Transcription elongation factor (TFIIS) family protein (At4g24200), Arabidopsis thaliana

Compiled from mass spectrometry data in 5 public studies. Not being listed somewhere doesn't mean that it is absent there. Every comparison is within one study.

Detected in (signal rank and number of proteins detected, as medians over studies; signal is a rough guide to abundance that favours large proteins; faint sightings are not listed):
• whole plant [#5600 of 10000 (1 study)]

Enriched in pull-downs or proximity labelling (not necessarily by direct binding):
• streptavidin pull-downs from 10-day-old Arabidopsis thaliana seedlings; ACINUSΔRSB-TurboID vs TurboID-YFP control: 2.5× (n=3)
• streptavidin pull-downs from Arabidopsis thaliana seedlings expressing RGA-TurboID vs streptavidin pull-downs from Arabidopsis thaliana seedlings expressing GFP-TurboID; RGA-TurboID pull-down vs GFP-TurboID control: 2.5× (n=3)
• streptavidin pull-downs from biotin-treated Arabidopsis thaliana seedlings expressing TurboID fusions; ACINUS ΔRSB-TurboID pull-down vs YFP-TurboID control: 2.8× (n=3)

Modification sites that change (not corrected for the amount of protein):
• S362 phosphorylation (AT4G24200): Arabidopsis thaliana suspension cell cultures; phosphate vs phosphate-starved: 6.3× higher (n=4)